Title: Drosophila melanogaster Mitochondrial inner membrane protein Mpv17 (Mpv17)

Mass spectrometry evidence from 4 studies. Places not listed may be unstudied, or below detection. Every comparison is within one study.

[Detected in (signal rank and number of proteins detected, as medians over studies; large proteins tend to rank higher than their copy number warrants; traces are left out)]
* larva [rank 2800 of 5000 (1 study)]

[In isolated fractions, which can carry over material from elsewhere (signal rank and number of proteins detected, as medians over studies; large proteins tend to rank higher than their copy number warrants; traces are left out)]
* L2-4 cells, final pellet [rank 900 of 3300 (1 study)]
* S2 cells, lipid droplets [rank 1200 of 4100 (1 study)]

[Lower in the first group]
* P. entomophila infection (16 h) vs uninfected — dissected guts of adult male Drosophila melanogaster — 1.8-fold (n=5)
* P. entomophila infection (16 h) vs uninfected — dissected guts of adult female Drosophila melanogaster — 1.9-fold (n=5)